# Glycine max I1J5H1 Serine/threonine-protein phosphatase

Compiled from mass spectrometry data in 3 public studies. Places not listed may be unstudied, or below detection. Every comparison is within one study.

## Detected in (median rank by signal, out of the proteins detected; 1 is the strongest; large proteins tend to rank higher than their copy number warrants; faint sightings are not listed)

leaf  no. 2400 of 7200 (1 study)
alternative protein food  no. 2100 of 4300 (1 study)
seed  no. 2200 of 3500 (1 study)